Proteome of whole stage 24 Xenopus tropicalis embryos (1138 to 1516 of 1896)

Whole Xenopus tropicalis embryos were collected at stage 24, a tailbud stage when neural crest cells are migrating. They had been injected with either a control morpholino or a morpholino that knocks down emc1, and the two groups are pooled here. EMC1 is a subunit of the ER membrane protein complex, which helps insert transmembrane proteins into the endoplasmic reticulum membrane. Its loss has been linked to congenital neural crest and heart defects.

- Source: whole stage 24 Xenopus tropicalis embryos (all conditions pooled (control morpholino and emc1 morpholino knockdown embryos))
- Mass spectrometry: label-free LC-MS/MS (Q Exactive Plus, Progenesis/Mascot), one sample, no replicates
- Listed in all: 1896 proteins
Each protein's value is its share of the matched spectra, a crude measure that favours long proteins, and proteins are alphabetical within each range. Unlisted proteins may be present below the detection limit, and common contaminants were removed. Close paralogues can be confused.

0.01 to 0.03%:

| gene name | accession | name |
| --- | --- | --- |
| abcf3 | F7CSN3 | ATP-binding cassette sub-family F member 3 |
| acat2 | Q6P802 | Acetyl-CoA acetyltransferase 2 |
| acot13 | Q6DER5 | Acyl-CoA thioesterase 13 |
| acp1 | Q6DEU0 | Acid phosphatase 1 |
| adam10 | Q2V729 | ADAM metallopeptidase domain 10 |
| akt1s1 | Q5XGE3 | AKT1 substrate 1 (proline-rich) |
| akt2 | B1WB72 | Akt2 protein |
| aldh1a2 | F6QDK2 | Aldehyde dehydrogenase 1 family member A2 |
| alg8 | F6UCU7 | Alpha-1,3-glucosyltransferase |
| amacr | Q68EP6 | Alpha-methylacyl-CoA racemase |
| ankrd28 | F7B605 | Ankyrin repeat domain 28 |
| ap2a2 | F6QM48 | AP-2 complex subunit alpha |
| ap2b1 | F6X9S1 | AP complex subunit beta |
| apaf1 | F7B7S7 | Apoptotic protease-activating factor 1 |
| apoo | A9JS97 | MICOS complex subunit |
| arfip1 | F6Y4M7 | Uncharacterized protein |
| arpc5 | F6ZRU2 | Actin-related protein 2/3 complex subunit 5 |
| arpp19 | F7EBC2 | cAMP-regulated phosphoprotein 19 |
| asf1b | Q6DIP1 | Histone chaperone asf1b |
| atp2b1 | F6YRE5 | Calcium-transporting ATPase |
| atp6v0a1 | A0A1B8Y5L8 | V-type proton ATPase subunit a |
| atp6v0d1 | F7AC68 | ATPase, H+ transporting, lysosomal 38kDa, V0 subunit d1 |
| atp6v1d | F6WQT5 | ATPase, H+-transporting, lysosomal 34kDa, V1 subunit D |
| atpaf2 | Q6P847 | ATP synthase mitochondrial F1 complex assembly factor 2 |
| atxn2 | F6QZL7 | Ataxin 2 |
| baz1b | F6TN00 | Bromodomain adjacent to zinc finger domain 1B |
| bcas2 | Q6PBE2 | Pre-mRNA-splicing factor SPF27 |
| bccip | Q6GL92 | Protein BCCIP homolog |
| bckdha | F7BVG6 | Branched chain keto acid dehydrogenase E1, alpha polypeptide |
| bsg | F7BW15 | Basigin (Ok blood group) |
| c1orf123 | F6SMN5 | Chromosome 1 open reading frame 123 |
| c9orf64 | F7A4U0 | Queuosine salvage protein |
| calu | Q28BT4 | Calumenin |
| camk1 | Q5BL60 | Calcium/calmodulin-dependent protein kinase I |
| camk2d | A9ULG8 | Calcium/calmodulin-dependent protein kinase (CaM kinase) II delta |
| carhsp1 | F6X668 | Calcium-regulated heat stable protein 1 |
| casp6 | F6R1R1 | Caspase-6 |
| cbx3 | F6T9K7 | Chromobox 3 |
| ccdc47 | F6X650 | Uncharacterized protein |
| cdc73 | Q28EQ3 | Hyperparathyroidism 2 (With jaw tumor) |
| cdkn2aipnl | Q07G52 | CDKN2A-interacting protein N-terminal-like |
| chchd2 | Q68ER0 | Chchd2 protein |
| cldn6.1 | Q6PBE4 | Claudin |
| clpp | F6WLE7 | ATP-dependent Clp protease proteolytic subunit |
| cnbp | F7E8Q8 | CCHC-type zinc finger, nucleic acid binding protein |
| cnn3 | Q6P3P3 | Calponin |
| cnpy2 | Q28FU2 | Canopy FGF-signaling regulator 2 |
| copa | F6R1J8 | Coatomer subunit alpha |
| cox15 | F7AY83 | Cytochrome c oxidase assembly homolog 15 |
| crk | F6XER9 | V-crk avian sarcoma virus CT10 oncogene homolog |
| cul4b | F6RJJ1 | Cullin-4B |
| cuta | F7BR45 | CutA divalent cation tolerance homolog |
| dctpp1 | F6Z4S9 | Uncharacterized protein |
| ddx3x | F7CDY4 | DEAD-box helicase 3, X-linked |
| dhtkd1 | F6QGG2 | Dehydrogenase E1 and transketolase domain-containing 1 |
| dhx15 | F6QT18 | DEAH-box helicase 15 |
| dkc1 | F6UCK5 | Uncharacterized protein |
| dnaja2 | Q6GLD0 | DnaJ heat shock protein family (Hsp40) member A2 |
| dpcd | A4IHF8 | Protein DPCD |
| dph5 | F6YV91 | Uncharacterized protein |
| drg1 | F7AEP6 | Developmentally regulated GTP binding protein 1 |
| drg2 | Q28F48 | Developmentally regulated GTP binding protein 2 |
| echdc2 | A9ULH7 | Enoyl-CoA hydratase domain-containing 2 |
| efhd1 | F6XXV5 | Uncharacterized protein |
| ehd1 | Q6DIP4 | EH-domain containing 1 |
| eif1ax | F6YKB7 | Eukaryotic translation initiation factor 1A, X-linked |
| eif2b2 | F6YUP8 | Uncharacterized protein |
| eif2b3 | F7AJ76 | Eukaryotic translation initiation factor 2B subunit gamma |
| eif2b4 | F6T4C4 | Eukaryotic translation initiation factor 2B subunit delta |
| eif4b | F6YHS6 | Uncharacterized protein |
| eif4e3 | Q28ET8 | Eukaryotic translation initiation factor 4E type 3 |
| elavl1 | Q6GLB5 | ELAV-like protein 1 |
| eloc | Q28H26 | Elongin C |
| enoph1 | F6VZJ4 | Enolase-phosphatase E1 |
| ephx1 | F7E9M3 | Epoxide hydrolase |
| erh | F7CCB1 | Enhancer of rudimentary homolog |
| erp44 | F6PZQ9 | Endoplasmic reticulum protein 44 |
| etfdh | F6RD81 | Electron transfer flavoprotein dehydrogenase |
| F6SEV7 | F6SEV7 | Uncharacterized protein |
| F6SZN3 | F6SZN3 | Conserved hypothetical protein, 1 of 1 |
| F6UJ14 | F6UJ14 | Uncharacterized protein |
| F6VHK8 | F6VHK8 | Uncharacterized protein |
| F6YS58 | F6YS58 | Insulin degrading enzyme |
| F6YTY1 | F6YTY1 | Peptidylprolyl isomerase |
| F6Z9R3 | F6Z9R3 | Methylmalonyl-CoA mutase |
| F7A6D7 | F7A6D7 | Uncharacterized protein |
| F7CG39 | F7CG39 | STT3B, catalytic subunit of the oligosaccharyltransferase complex |
| F7DI65 | F7DI65 | Uncharacterized protein |
| faf2 | F6SC77 | FAS-associated factor 2 |
| fahd2a | F7D6S6 | Fumarylacetoacetate hydrolase domain containing 2A |
| fau | Q6AZL1 | 40S ribosomal protein S30 |
| fkbp8 | B1WAX8 | Peptidylprolyl isomerase |
| flot1 | F7CFH8 | Flotillin 1 |
| flot2 | F6S2C0 | Uncharacterized protein |
| fn1 | F7D3F1 | Fibronectin 1 |
| frrs1 | F7E3G6 | Ferric-chelate reductase 1 |
| fucolectin | L7N3P4 | II-FBPL precursor |
| gatad2a | F6TL83 | Uncharacterized protein |
| gbf1 | F6XNC2 | Golgi brefeldin A-resistant guanine nucleotide exchange factor 1 |
| gcat | F6XMB9 | Glycine C-acetyltransferase |
| gcdh | Q28CC9 | Glutaryl-CoA dehydrogenase |
| gemin5 | F7CD46 | Gem nuclear organelle-associated protein 5 |
| glmp | F6PM01 | Uncharacterized protein |
| gltp | B0BLT4 | Glycolipid transfer protein |
| gpd1 | F6ZGV9 | Glycerol-3-phosphate dehydrogenase |
| grn | F6XSF5 | Granulin |
| hba-l8 | P08422 | Hemoglobin subunit alpha-3 |
| hebp2 | F7E2S1 | Heme-binding protein 1 |
| hibch | Q28FR6 | 3-hydroxyisobutyryl-CoA hydrolase, mitochondrial |
| hnrnpul2 | F7CRA4 | Uncharacterized protein |
| hp1bp3 | F7DLX8 | Heterochromatin protein 1,-binding protein 3 |
| hsd17b4 | Q4VA88 | Hydroxysteroid (17-beta) dehydrogenase 4 |
| hsp90aa1.1 | F6SX68 | Heat shock protein 90kDa alpha family class A member 1 |
| hspbp1 | Q28EZ7 | HSPA (heat shock 70kDa)-binding protein, cytoplasmic cochaperone 1 |
| isoc2 | Q6DF67 | Isochorismatase domain-containing protein 2 |
| kiaa0368 | F6Z0S4 |  |
| kif15 | F7E7G6 | Kinesin family member 15 |
| kif5b | K9J839 | Kinesin-like protein |
| klhdc4 | F6SAQ5 | Kelch domain-containing 4 |
| lemd1 | B7ZTT4 | LEM domain-containing protein 1 isoform 1 |
| letm1 | Q0VA06 | Mitochondrial proton/calcium exchanger protein |
| llgl1 | F6VRL8 | LLGL1, scribble cell polarity complex component |
| lman1 | F7CDM8 | Lectin, mannose-binding 1 |
| lmf2 | Q0P4Y8 | Lipase maturation factor 2 |
| LOC100488770 | F6RIA7 | Uncharacterized XB941699 |
| LOC100489587 | F6VXI6 | Pentaxin |
| LOC101730645 | F7AHG2 | Glutathione S-transferase kappa |
| LOC394444 | F6YJS2 | Uncharacterized protein |
| lpp | B7ZUB5 | Uncharacterized protein |
| lrpap1 | F6UAC7 | Uridine-cytidine kinase 2 |
| map2k6 | Q6GL46 | Mitogen-activated protein kinase kinase 6 |
| mbd3 | F6ZDA3 | Methyl-CpG binding domain protein 3 |
| mesd | F6PYD2 | Mesoderm development candidate 2 |
| mpi | F6UTY7 | Mannose-6-phosphate isomerase |
| mrpl3 | F7AUF0 | Mitochondrial ribosomal protein L3 |
| mrpl44 | Q5M7M9 | Hypothetical LOC496841 |
| mrps34 | Q6DJ42 | MGC89027 protein |
| mrps9 | F6YRQ1 | Mitochondrial ribosomal protein S9 |
| mrrf | Q0V9F8 | Mitochondrial ribosome recycling factor |
| naa40 | B1H2T3 | LOC100145481 protein |
| ncln | Q5BJ70 | Nicalin |
| nd1 | Q5G7J0 | NADH-ubiquinone oxidoreductase chain 1 |
| nd4 | Q5G7I1 | NADH-ubiquinone oxidoreductase chain 4 |
| ndufa13 | F6V5R2 | NADH:ubiquinone oxidoreductase subunit A13 |
| ndufb5 | A7MC41 | NADH:ubiquinone oxidoreductase subunit B5 |
| nploc4 | F7C8S1 | Uncharacterized protein |
| nubp2 | A4QNM5 | Cytosolic Fe-S cluster assembly factor nubp2 |
| nucks1 | F6VND9 | Nuclear casein kinase and cyclin-dependent kinase substrate 1 |
| nudt5 | F6QJ70 | ADP-sugar pyrophosphatase |
| nup107 | F7C7D6 | Nucleoporin 107kDa |
| nup133 | F7B7M1 | Nucleoporin 133kDa |
| nup153 | F7C363 | Nucleoporin 153kDa |
| nup214 | F7BMQ1 | Nucleoporin 214 |
| nup35 | F6RNF8 | Nucleoporin NUP53 |
| nup62 | Q6P2Y9 | Nuclear pore glycoprotein p62 |
| nup85 | Q6DK84 | Nuclear pore complex protein Nup85 |
| ogt | F6V5G4 | Uncharacterized protein |
| ostf1 | F6VW43 | Uncharacterized protein |
| pabpn1 | Q6NVP7 | Polyadenylate-binding protein 2 |
| pafah1b3 | Q6DIU3 | Platelet-activating factor acetylhydrolase 1b catalytic subunit 3 |
| papss1 | Q6DIN0 | 3'-phosphoadenosine 5'-phosphosulfate synthase 1 |
| parp1 | F6X747 | Poly [ADP-ribose] polymerase |
| pcmt1 | F7BWE4 | Protein-L-isoaspartate O-methyltransferase |
| pdcl3 | Q5M7M0 | Hypothetical LOC496850 |
| pds5a | F6XRJ1 | PDS5 cohesin-associated factor A |
| pelp1 | F7DYK4 | Proline, glutamate and leucine-rich protein 1 |
| pepd | F7BIV9 | Peptidase D |
| pfdn2 | F6V699 | Uncharacterized protein |
| pfdn5 | F6VXZ3 | Uncharacterized protein |
| phpt1 | A0A1B8Y046 | Uncharacterized protein |
| plaa | F7EC12 | Uncharacterized protein |
| pnpt1 | F7DNW0 | Polyribonucleotide nucleotidyltransferase 1, mitochondrial |
| pold3 | F7BJU9 | Polymerase (DNA-directed), delta 3, accessory subunit |
| polr2b | F6QHD9 | Polymerase (RNA) II (DNA directed) polypeptide B, 140kDa |
| pon2 | Q6DF09 | Paraoxonase 1 |
| ppat | Q6P2Z4 | Amidophosphoribosyltransferase |
| ppic | F6R078 | Peptidyl-prolyl cis-trans isomerase |
| ppm1a | A4IHV9 | Ppm1a protein |
| ppp1r7 | Q6DIQ3 | Protein phosphatase 1 regulatory subunit 7 |
| ppp4r3b | Q6DFT3 | Serine/threonine-protein phosphatase 4 regulatory subunit 3 |
| ppp6r3 | F7EQL9 | Protein phosphatase 6 regulatory subunit 3 |
| prkacb | F6T0T9 | Uncharacterized protein |
| prps1 | F6VDW3 | Uncharacterized protein |
| prpsap2 | Q28DH0 | Phosphoribosyl pyrophosphate synthase-associated protein 2 |
| psme2 | F6SM51 | Proteasome activator subunit 2 |
| ptcd3 | Q0IHP3 | Small ribosomal subunit protein mS39 |
| ptges3 | F6TWY9 | Prostaglandin E synthase 3 |
| pus7 | F6SUC6 | Uncharacterized protein |
| qki | A4IHA6 | QKI, KH domain-containing, RNA-binding |
| rab27b | Q6DJS2 | RAB27B, member RAS oncogene family |
| ranbp3 | F7DJG7 | Uncharacterized protein |
| rbm14 | F6Z268 | Uncharacterized protein |
| rbm39 | F7BRC8 | Uncharacterized protein |
| rbp1 | B5DDV7 | Retinol-binding protein 1 |
| rpl38 | Q6DER9 | MGC89823 protein |
| rps29 | Q28D24 | Ribosomal protein S29 |
| rragc | Q28DJ0 | Ras-related GTP-binding C |
| rras | B0BMF5 | Rras protein |
| rrbp1 | F7E2Y4 | Ribosome binding protein 1 |
| rrm2.1 | F6VJD3 | Ribonucleoside-diphosphate reductase subunit M2 |
| sart3 | F7BVK2 | Squamous cell carcinoma antigen recognized by T-cells 3 |
| scamp2 | Q6NVP5 | Secretory carrier-associated membrane protein |
| scrn2 | Q0V984 | Secernin-2 |
| sec22b | Q6P7L4 | Vesicle-trafficking protein SEC22b |
| sec24a | F6ZKT1 | SEC24 homolog A, COPII coat complex component |
| sec31a | F6UZ63 | SEC31 homolog A, COPII coat complex component |
| sf3a3 | F7DSS2 | Splicing factor 3a subunit 3 |
| sf3b2 | F7EQG1 | Splicing factor 3b subunit 2 |
| sfxn1 | F6TMA8 | Sideroflexin |
| sgpl1 | F6RT45 | Sphingosine-1-phosphate lyase 1 |
| sgta | Q28H19 | Small glutamine-rich tetratricopeptide repeat (TPR)-containing, alpha |
| sh3bgrl3 | A4QNE3 | SH3 domain-binding glutamic acid-rich-like protein |
| siae | F7CPG9 | Sialic acid acetylesterase |
| slc25a24 | Q5XHA0 | Mitochondrial adenyl nucleotide antiporter SLC25A24 |
| smc2 | F6UGD9 | Structural maintenance of chromosomes protein |
| smc4 | F6TB78 | Structural maintenance of chromosomes protein |
| sncg | Q28F65 | Gamma-synuclein |
| snrpf | F6SV61 | Small nuclear ribonucleoprotein polypeptide F |
| snx12 | Q5EBE4 | MGC108386 protein |
| snx2 | F6TTI7 | Sorting nexin 2 |
| sparc | F6VEL1 | Secreted protein, acidic, cysteine-rich (osteonectin) |
| spryd4 | F7AGW9 | SPRY domain-containing 4 |
| srp19 | F6UVZ1 | Signal recognition particle 19kDa |
| srp68 | F7C3L5 | Signal recognition particle subunit SRP68 |
| srp72 | F6UGI0 | Signal recognition particle subunit SRP72 |
| srsf3 | Q6DF01 | Serine/arginine-rich-splicing factor 3 |
| ssr1 | Q6NVB4 | Signal sequence receptor, alpha (translocon-associated protein alpha) |
| ssr4 | F7D5G8 | Signal sequence receptor, delta |
| sumo1 | Q6DEP7 | Small ubiquitin-related modifier 1 |
| tbcb | F7BMV7 | Tubulin folding cofactor B |
| tcn2 | Q5M8G1 | LOC496768 protein |
| tcof1 | F6ZRA8 | Treacher Collins-Franceschetti syndrome 1 |
| tecr | Q5BKP0 | Gpsn2 protein |
| TEgg047a04.1-001 | Q28GW7 | Novel protein |
| tes | Q6DIR5 | Testin |
| tfam | F7CAY6 | Transcription factor A, mitochondrial |
| thumpd3 | F7C781 | THUMP domain-containing 3 |
| tia1 | Q28DR5 | TIA1 cytotoxic granule-associated RNA binding protein |
| timm13 | Q28BN8 | Translocase of inner mitochondrial membrane 13 homolog |
| timm44 | F6XGF6 | Mitochondrial import inner membrane translocase subunit TIM44 |
| timm50 | B0BMA3 | LOC100145004 protein |
| timm8b | Q28GN7 | Translocase of inner mitochondrial membrane 8 homolog B |
| tmed7 | Q6P2V7 | Transmembrane emp24 domain containing 3 |
| tmem263 | Q6P1V1 | Transmembrane protein 263 |
| tmem33 | F6ZB29 | Transmembrane protein 33 |
| tmx2 | Q6DFS0 | Thioredoxin-related transmembrane protein 2 |
| tnpo1 | F6ZF74 | Transportin 1 |
| tpd52 | F7CK29 | Uncharacterized protein |
| tpp2 | F6RTC3 | Tripeptidyl peptidase 2 |
| tra2a | F6YWF8 | Uncharacterized protein |
| tubb4a | Q5BL39 | Tubulin beta chain |
| txnrd3 | F7AYE0 | Thioredoxin reductase 3 |
| tyms | F6WWH6 | Uncharacterized protein |
| uba5 | Q6GLG7 | Ubiquitin-like modifier-activating enzyme 5 |
| ube2k | F6QMJ0 | Ubiquitin conjugating enzyme E2K |
| ubxn4 | F6V9D1 | UBX domain protein 4 |
| ufd1 | Q6DFQ4 | Ubiquitin fusion degradation 1 like |
| uggt1 | F6RX77 | UDP-glucose glycoprotein glucosyltransferase 1 |
| urod | Q28J36 | Uroporphyrinogen decarboxylase |
| usp4 | F7EI16 | Ubiquitin-specific peptidase 4 |
| usp9x | F6Z9E5 | Ubiquitin specific peptidase 9, X-linked |
| vasp | Q66IM2 | Vasodilator-stimulated phosphoprotein |
| vps13c | F6VFS1 | Vacuolar protein sorting 13 homolog C |
| wars | F6ZTC7 | Uncharacterized protein |
| wls | F6S8Q2 | Wntless Wnt ligand secretion mediator |
| XENTR_v90025728mg | A0A1B8XW34 | orotidine-5'-phosphate decarboxylase |
| XENTR_v90025848mg | A0A1B8Y5Q4 | Alpha-2-macroglobulin-like protein 1 |
| XENTR_v90026039mg | A0A1B8Y5B4 | Ras-related protein Rab-14 |
| XENTR_v90026451mg | A0A1B8XV73 | Uncharacterized protein |
| XENTR_v90026841mg | A0A1B8XUT3 | Y-box binding protein 2 |
| XENTR_v90027044mg | A0A1B8Y3I6 | RNA polymerase-associated protein CTR9 homolog |
| XENTR_v90027808mg | A0A1B8Y1L5 | GDP-fucose protein O-fucosyltransferase 1 |
| XENTR_v90028083mg | A0A1B8Y0Z6 | Family with sequence similarity 162 member A |
| XENTR_v90028446mg | A0A1B8Y090 | Delta-aminolevulinic acid dehydratase |
| XENTR_v90030550mg | A0A1B8XSB7 | MI domain-containing protein |
| ykt6 | Q6P816 | Synaptobrevin homolog YKT6 |
| zbtb22 | F7DKF6 | Zinc finger and BTB domain-containing 22 |
| znf207 | F6ZA11 | Uncharacterized protein |
| znf326 | I6L8K5 | DBIRD complex subunit ZNF326 |
| zp4 | F6TNE8 | Zona pellucida glycoprotein 4 |

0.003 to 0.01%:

| gene | protein id | description |
| --- | --- | --- |
| acad10 | F7A0B2 | Acyl-CoA dehydrogenase family member 10 |
| add1 | F6QML3 | Uncharacterized protein |
| ado | F6Q1A6 | 2-aminoethanethiol (cysteamine) dioxygenase |
| ap3d1 | F6PHX1 | Adaptor-related protein complex 3 delta 1 subunit |
| ap3m2 | Q28IJ4 | Adaptor-related protein complex 3 mu 2 subunit |
| arl1 | Q5BJ82 | ADP ribosylation factor-like GTPase 1 |
| atg3 | Q5I0S6 | Ubiquitin-like-conjugating enzyme ATG3 |
| c4a | F7B2M2 | Complement component 4A (Rodgers blood group) |
| casp7 | F7E6A3 | Caspase 7 |
| cdk2ap1 | F6UXZ2 | Cyclin-dependent kinase 2-associated protein |
| celf1 | G1K3D8 | CUGBP Elav-like family member 1 |
| chmp2a | Q6DFS6 | Charged multivesicular body protein 2a |
| cisd3 | A8WH31 | LOC100127760 protein |
| ckap5 | F6XPY6 | Cytoskeleton-associated protein 5 |
| ckmt1b | Q6P310 | Creatine kinase, mitochondrial 1 |
| clic4 | Q6DF44 | Chloride intracellular channel protein |
| clint1 | F6XMH8 | Clathrin interactor 1 |
| csnk2b | F6WVD0 | Casein kinase II subunit beta |
| cul2 | F6VLY7 | Cullin 2 |
| cyria | Q28DJ5 | Fam49a |
| ddi2 | F7BD52 | Protein DDI1 homolog 2 |
| dpp9 | F6Q6C7 | Uncharacterized protein |
| dpy30 | Q640A0 | Dpy-30, histone methyltransferase complex regulatory subunit |
| ecd | F7A2A5 | Ecdysoneless cell cycle regulator |
| edf1 | Q28IW0 | Endothelial differentiation-related factor 1 |
| elob | F6V632 | Elongin B |
| emc2 | G1K3B1 | ER membrane protein complex subunit 2 |
| epb41l2 | K9J7Y0 | Erythrocyte membrane protein band 4.1-like 2 |
| esd | Q5M8U4 | S-formylglutathione hydrolase |
| F6QC39 | F6QC39 | Macrophage migration inhibitory factor |
| gfm1 | F6Q9W5 | Elongation factor G, mitochondrial |
| glmn | F7DS64 | Glomulin, FKBP-associated protein |
| hal.1 | F6XL54 | Histidine ammonia-lyase |
| hbd | Q6DET0 | Hemoglobin subunit delta |
| hprt1 | F6PU83 | Hypoxanthine phosphoribosyltransferase 1 |
| impdh2 | F7DFY4 | Inosine-5'-monophosphate dehydrogenase |
| ipo8 | F6QR70 | Importin 8 |
| ist1 | F6U9G9 | Uncharacterized protein |
| krt12 | B0BMI8 | Krt12 protein |
| loc548390 | F7CT86 | LOC548390 protein |
| magt1 | F7CVU3 | Magnesium transporter 1 |
| mboat7 | F6TTA1 | Membrane-bound O-acyltransferase domain-containing 7 |
| mcfd2 | F7ELI4 | Multiple coagulation factor deficiency 2 |
| mrpl1 | F6UYP2 | Uncharacterized protein |
| mrpl23 | A9ULH2 | Mitochondrial ribosomal protein L23 |
| mrpl39 | Q28FF7 | Mitochondrial ribosomal protein L39 |
| msh6 | F6XQH5 | MutS homolog 6 |
| myh1 | F7DIK1 | Myosin, heavy chain 1, skeletal muscle, adult |
| naa25 | F6PRP6 | N(alpha)-acetyltransferase 25, NatB auxiliary subunit |
| naa50 | Q5XGA9 | N-alpha-acetyltransferase 50 |
| ndufa4 | A4IHM5 | NADH dehydrogenase (Ubiquinone) 1 alpha subcomplex, 4 |
| ociad1 | Q28GQ3 | OCIA domain-containing protein 1 |
| opa3 | F6V7L3 | Optic atrophy 3 (autosomal recessive, with chorea and spastic paraplegia) |
| pfkm | F7BHE2 | ATP-dependent 6-phosphofructokinase |
| pgrmc2 | Q6DEP2 | Pgrmc2 protein |
| ppt1 | F6USM5 | Palmitoyl-protein thioesterase 1 |
| prpf3 | F7B9I0 | Pre-mRNA-processing factor 3 |
| prrc2c | F6UCU0 | Proline-rich coiled-coil 2C |
| psmd9 | F7AA85 | Uncharacterized protein |
| rab10 | F6TT79 | RAB10, member RAS oncogene family |
| rab11b.2 | F6Z499 | Uncharacterized protein |
| rabggtb | F7CEP1 | Uncharacterized protein |
| rasa1 | F7A940 | RAS p21 protein activator (GTPase activating protein) 1 |
| rexo2 | F6TNT9 | RNA exonuclease 2 |
| rtn4ip1 | F7AX18 | Reticulon 4 interacting protein 1 |
| sacm1l | F6XZZ0 | SAC1-like phosphatidylinositide phosphatase |
| sarnp | F6T3X2 | Uncharacterized protein |
| sars2 | F6PPC5 | Seryl-tRNA synthetase 2, mitochondrial |
| scel | F6ZX05 | Sciellin |
| serpina1 | F6S1C7 | Serpin peptidase inhibitor, clade A (alpha-1 antiproteinase, antitrypsin), member 1 |
| sf3a2 | F7AY00 | Splicing factor 3a subunit 2 |
| slc16a3 | Q66KK7 | Solute carrier family 16 member 3 |
| snrnp200 | F7B7N1 | Small nuclear ribonucleoprotein, U5 200kDa subunit |
| snrpb2 | Q5XGC3 | Hypothetical LOC496533 |
| snrpc | B0JYS7 | U1 small nuclear ribonucleoprotein C |
| stam2 | F6STQ7 | Signal transducing adaptor molecule 2 |
| sumf1 | Q28H18 | Sulfatase-modifying factor 1 |
| tcerg1 | F7EUC0 | Transcription elongation regulator 1 |
| TGas081o10.1 | Q28D37 | Histone H3.2 |
| timeless | F6Z6K7 | Timeless circadian regulator |
| tmed4 | F6VD89 | Transmembrane p24 trafficking protein 4 |
| tmem14c | Q0V9B0 | Tmem14b protein |
| tmem35b | F7BKD7 | Transmembrane protein 35B |
| tmpo | Q6P846 | Thymopoietin |
| tmx1 | Q28E07 | Novel protein containing thioredoxin domain |
| trip13 | Q6P4W8 | Pachytene checkpoint protein 2 homolog |
| tsfm | F7AM59 | Elongation factor Ts, mitochondrial |
| ufm1 | G1K3M3 | Ubiquitin-fold modifier 1 |
| upk1a | F6VZB9 | Uroplakin 1A |
| vamp7 | B5DDY9 | Vesicle-associated membrane protein 7 |
| vps26a | Q28HT6 | Vacuolar protein sorting-associated protein 26A |
| XB5931222 | F7CA63 | Uncharacterized XB5931222 |
| XENTR_v900257342mg | A0A1B8XVZ9 | Nudix hydrolase domain-containing protein |
| XENTR_v900259332mg | A0A1B8XVP7 | ACAD9/ACADV-like C-terminal domain-containing protein |
| XENTR_v900265732mg | A0A1B8XV63 | Protein endoU |
| XENTR_v900278141mg | A0A1B8Y1N2 | EB1 C-terminal domain-containing protein |
| XENTR_v90028714mg | A0A1B8XZS9 | Opioid growth factor receptor (OGFr) conserved domain-containing protein |
| XENTR_v900306973mg | A0A1B8Y6J8 | V-type proton ATPase catalytic subunit A |
| zmpste24 | F6ZTY8 | Uncharacterized protein |